Title: lysS – Lysine--tRNA ligase in Pseudomonas aeruginosa

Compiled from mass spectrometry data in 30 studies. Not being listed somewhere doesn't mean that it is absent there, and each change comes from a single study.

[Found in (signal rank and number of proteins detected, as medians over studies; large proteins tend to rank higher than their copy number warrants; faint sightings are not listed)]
- cultured cells (Pseudomonas aeruginosa with Pseudomonas phage phiKZ) [no. 94 of 3000 (2 studies, 77 to 110)]
- cultured cells (Pseudomonas aeruginosa with Pseudomonas phage WCHPA-P1) [no. 110 of 3400 (1 study)]
- cultured cells [no. 210 of 2400 (23 studies, middle half 140 to 290)]
- intracellular in epithelial cells (Pseudomonas aeruginosa with Homo sapiens) [no. 390 of 4200 (1 study)]
- cultured cells (Pseudomonas aeruginosa with Achromobacter xylosoxidans) [no. 190 of 840 (1 study)]
- pellicle biofilm [no. 920 of 1800 (1 study)]

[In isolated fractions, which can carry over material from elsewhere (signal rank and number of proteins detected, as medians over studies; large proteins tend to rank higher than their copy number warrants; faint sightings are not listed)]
- cultured cells, cell surface [no. 50 of 930 (1 study)]
- cultured cells, polyphosphate granule-enriched pellet [no. 68 of 720 (1 study)]
- cultured cells, soluble fraction [no. 160 of 2200 (1 study)]
- cultured cells, culture medium [no. 85 of 350 (1 study)]
- cultured cells, membranes [no. 430 of 3600 (1 study)]
- cultured cells, extracellular vesicles [no. 380 of 1800 (1 study)]

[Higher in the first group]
- Pseudomonas aeruginosa UCBPP-PA14 cells in MOPS minimal medium | nutrient-replete growth vs 48 h nitrogen starvation | 2.3× (n=4)

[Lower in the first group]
- Pseudomonas aeruginosa clinical isolate LESB58 grown in cation-adjusted Mueller-Hinton broth | carbenicillin (4 h) vs untreated 4 h control | 1.6× (n=4)
- Pseudomonas aeruginosa PA14 liquid cultures | 6 h vs 1 h of growth | 1.5× (n=4)
- Pseudomonas aeruginosa PA14 liquid cultures | 10 h vs 1 h of growth | 1.6× (n=4)